== Schizosaccharomyces pombe SPBC18E5.01 Uncharacterized protein C18E5.01 [O59681] ==

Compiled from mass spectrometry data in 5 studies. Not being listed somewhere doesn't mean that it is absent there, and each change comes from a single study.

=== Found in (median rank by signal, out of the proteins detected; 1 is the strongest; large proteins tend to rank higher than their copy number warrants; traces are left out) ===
- cultured cells — #960 of 2400 (3 studies, 690 to 1100)

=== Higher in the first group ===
- culture medium of Schizosaccharomyces pombe cells grown in defined synthetic medium for 12 h | phosphate starvation for 12 h vs phosphate-replete medium | 1.6-fold (n=3)

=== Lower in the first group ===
- Schizosaccharomyces pombe whole-cell lysates | phosphate-free medium for 24 h vs before starvation | 1.5-fold